# Lipoma-preferred partner homolog (Lpp), Rattus norvegicus [Q5XI07]

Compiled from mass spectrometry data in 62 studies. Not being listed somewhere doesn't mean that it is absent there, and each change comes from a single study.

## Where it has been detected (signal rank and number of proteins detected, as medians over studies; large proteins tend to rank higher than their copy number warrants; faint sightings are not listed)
• colon | rank 81 of 1800 (1 study)
• lung | rank 280 of 5100 (3 studies, 140 to 580)
• NR8383 cells | rank 330 of 6000 (1 study)
• glomerulus | rank 360 of 6200 (1 study)
• spleen | rank 260 of 2600 (1 study)
• bone marrow mesenchymal stromal cells | rank 700 of 7300 (1 study)
• primitive heart tube | rank 740 of 7100 (1 study)
• cardiomyocyte-neuron co-culture | rank 490 of 2500 (1 study)
• Sertoli cells | rank 690 of 4400 (1 study)
• kidney tubules | rank 860 of 5900 (1 study)
• cardiomyocytes | rank 680 of 3500 (4 studies, 340 to 1300)
• right atrium | rank 910 of 5700 (1 study)
• left atrium | rank 930 of 5600 (1 study)
• right ventricle | rank 1100 of 5300 (1 study)
• left ventricle | rank 1100 of 5400 (1 study)
• testis | rank 860 of 3000 (4 studies, 510 to 1500)
• atrial cardiomyocytes | rank 1100 of 4400 (1 study)
• kidney | rank 1000 of 4000 (6 studies, 470 to 1300)
• heart | rank 1100 of 4100 (10 studies, middle half 640 to 1400)
• heart primordium | rank 1500 of 7200 (1 study)
• submandibular gland | rank 1200 of 4700 (1 study)
• prostate | rank 1100 of 3900 (1 study)
• astrocytes | rank 1100 of 3700 (1 study)
• heart ventricle | rank 860 of 2100 (1 study)
• ovary | rank 950 of 2400 (1 study)
• cardiac fibroblasts | rank 1000 of 2800 (1 study)
• spermatids | rank 1300 of 4200 (1 study)
• heart left ventricle | rank 1200 of 3300 (4 studies, 980 to 1600)
• C6 cells | rank 810 of 1300 (1 study)
• liver | rank 1300 of 3400 (11 studies, middle half 1300 to 1400)
• skeletal muscle | rank 1200 of 2600 (2 studies, 750 to 1600)
• spermatocytes | rank 1600 of 4300 (1 study)
• brain | rank 2000 of 5500 (2 studies, 1500 to 2600)
• INS-1 cells | rank 1900 of 5000 (1 study)
• thymus | rank 1800 of 3800 (1 study)
• spinal cord | rank 2300 of 6200 (3 studies, 1300 to 3000)
• hippocampus | rank 2600 of 8000 (3 studies, 2600 to 4700)
• neurointermediate lobe of pituitary | rank 2800 of 7400 (2 studies, 2700 to 3000)
• frontal cortex | rank 3000 of 6700 (1 study)
• lateral septum | rank 2500 of 3800 (1 study)
• cerebellum molecular layer | rank 3200 of 5100 (1 study)
• cerebellar white matter | rank 3200 of 4900 (1 study)
• INS-1E cells | rank 4700 of 10000 (1 study)

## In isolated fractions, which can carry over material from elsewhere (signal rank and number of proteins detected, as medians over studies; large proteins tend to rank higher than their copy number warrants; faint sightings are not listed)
• spermatids, manchette | rank 140 of 1700 (1 study)
• cardiomyocytes, membranes and myofilaments | rank 360 of 1500 (1 study)

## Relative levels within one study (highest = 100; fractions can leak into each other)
• lung 100, spleen 55, kidney 42, heart 31, down to brain 6
• lung 100, kidney 45, testis 33, skeletal muscle 27
• tumor cell spheroids 100, microvascular fragment spheroids 68, angiotumoroids 39
• fractions of INS-1E cells: cytoplasm 100, whole 42, nucleus 10, membranes 3

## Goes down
• angiotumoroid (tumor cells plus microvascular fragments) vs tumor cell spheroid [angiotumoroids of primary rat breast tumor cells co-cultured with adipose-derived microvascular fragments in low-attachment culture vs spheroids of primary rat breast tumor cells grown in low-attachment culture]: 2.4-fold (n=4)
• angiotumoroid (tumor cells plus microvascular fragments) vs microvascular fragment spheroid [angiotumoroids of primary rat breast tumor cells co-cultured with adipose-derived microvascular fragments in low-attachment culture vs spheroids of rat adipose-derived microvascular fragments grown in low-attachment culture]: 1.7-fold (n=4)

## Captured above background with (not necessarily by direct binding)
• Cypher-BioID2 pull-down vs BioID2 alone [streptavidin pull-downs of biotinylated proteins from neonatal rat ventricular cardiomyocytes expressing BioID2]: 5.8-fold (n=3)

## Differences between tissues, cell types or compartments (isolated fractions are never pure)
• cytoplasm vs total lysate [Rattus norvegicus INS-1E cells]: 1.7-fold higher (n=3)
• membrane fraction vs total lysate [Rattus norvegicus INS-1E cells]: 14-fold lower (n=3)
• nucleus vs total lysate [Rattus norvegicus INS-1E cells]: 4.4-fold lower (n=3)
• kidney vs lung [Rattus norvegicus]: 2.2-fold lower (n=8, technical repeats)
• tubules vs glomeruli, after ex vivo perifusion [Rattus norvegicus]: 2.7-fold lower (n=3)
• liver vs brain [Rattus norvegicus]: 2.6-fold higher (n=8, technical repeats)
• lung vs kidney [Rattus norvegicus]: 2.1-fold higher (n=4)
• leg muscle vs kidney [Rattus norvegicus]: 1.5-fold lower (n=4)
• testis vs liver, both fresh frozen [Rattus norvegicus]: 2.7-fold higher (n=4)
• testis vs liver [Rattus norvegicus]: 1.6-fold higher (n=3)